Title: ric8a – Chaperone Ric-8, Drosophila melanogaster

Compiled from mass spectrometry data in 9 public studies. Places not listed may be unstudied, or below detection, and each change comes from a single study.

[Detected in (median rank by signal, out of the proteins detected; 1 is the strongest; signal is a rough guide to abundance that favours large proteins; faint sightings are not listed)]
• preblastoderm embryo extract [#980 of 2500 (1 study)]
• S2R+ cells [#1600 of 4200 (1 study)]
• testis [#2400 of 5700 (1 study)]
• head [#2300 of 5300 (3 studies, 1900 to 3600)]
• prepupa [#2900 of 6900 (1 study)]
• larva [#2900 of 5000 (1 study)]

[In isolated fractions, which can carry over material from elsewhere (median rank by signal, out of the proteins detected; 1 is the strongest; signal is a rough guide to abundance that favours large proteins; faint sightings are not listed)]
• S2 cells, lipid droplets [#1100 of 4100 (1 study)]

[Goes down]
• P. entomophila infection (6 h) vs uninfected, in dissected guts of adult male Drosophila melanogaster: 1.6-fold (n=5)
• P. entomophila infection (16 h) vs uninfected, in dissected guts of adult male Drosophila melanogaster: 1.6-fold (n=5)
• P. entomophila infection (16 h) vs uninfected, in dissected guts of adult female Drosophila melanogaster: 1.6-fold (n=5)